== Caenorhabditis elegans Uncharacterized protein (CELE_T09B4.5) ==

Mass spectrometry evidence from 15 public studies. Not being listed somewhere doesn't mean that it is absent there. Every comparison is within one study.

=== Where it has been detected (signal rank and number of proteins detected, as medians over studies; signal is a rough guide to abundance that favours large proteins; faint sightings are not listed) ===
* whole animal; rank 1700 of 5200 (2 studies, 1100 to 2400)
* whole body; rank 1800 of 5100 (3 studies, 1000 to 1900)
* whole organism; rank 1700 of 4500 (5 studies, 500 to 2800)
* young adult; rank 1800 of 5200 (2 studies, 1400 to 2300)

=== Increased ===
* insoluble protein aggregates from Caenorhabditis elegans | day 6 vs day 0, wild type | 17-fold (n=3)
* whole Caenorhabditis elegans worms | ufd-3 mutant vs wild type | 1.8-fold (n=3)
* whole adult C. elegans worms | day 15 vs day 1 of adulthood, wild type | 1.6-fold (n=4)
* whole adult Caenorhabditis elegans worms fed E. coli HT115 | ncl-1 RNAi vs control RNAi at adult day 2 | 4.5-fold (n=5)
* whole adult Caenorhabditis elegans worms fed E. coli HT115 | ncl-1 RNAi vs control RNAi at adult day 6 | 2.1-fold (n=5)
* whole adult Caenorhabditis elegans worms fed E. coli HT115 | adult day 12 vs adult day 2, both control RNAi | 11-fold (n=5)
* whole wild-type Caenorhabditis elegans worms grown on E. coli | metformin (100 mM) vs untreated, in wild-type worms | 1.7-fold (n=3)

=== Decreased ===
* insoluble fraction of lysate from non-synchronized hsp-17 deletion Caenorhabditis elegans heated at 37 °C | added Sip1 vs no added chaperone | 1.9-fold (n=4)
* whole adult Caenorhabditis elegans worms fed E. coli HT115 | tif-1A RNAi vs control RNAi at adult day 12 | 2.3-fold (n=5)